## Human serum metabolites in moderate COVID-19 within five days of onset versus SARS-CoV-2-negative patients

Hospital patients tested for SARS-CoV-2 had residual serum profiled by targeted LC-MS/MS. Positive patients were sampled within five days of symptom onset. Moderate disease means they later developed pneumonia without needing intensive care or ventilation. Controls were patients who tested negative, and the moderate group holds more men because severe COVID-19 is more common in males.

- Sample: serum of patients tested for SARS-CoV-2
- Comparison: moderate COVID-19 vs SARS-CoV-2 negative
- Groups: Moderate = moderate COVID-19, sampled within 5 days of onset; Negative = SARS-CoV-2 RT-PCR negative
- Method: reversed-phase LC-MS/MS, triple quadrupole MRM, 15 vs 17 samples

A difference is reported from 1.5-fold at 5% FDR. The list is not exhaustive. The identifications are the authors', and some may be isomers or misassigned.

Of 72 compounds tested, 1 was higher and 2 lower in “Moderate” than in “Negative”.

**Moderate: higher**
compound	fold change	consistent replicates
Adenylosuccinic acid	2.6x	15/15

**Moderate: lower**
molecule	fold change	consistent replicates
Putrescine	4.1x	14/14
Choline	1.5x	14/15

Adenylosuccinate is formed from IMP and aspartate on the way to AMP, so a rise points to faster de novo purine synthesis. Putrescine, a polyamine made from ornithine, shows the largest fall.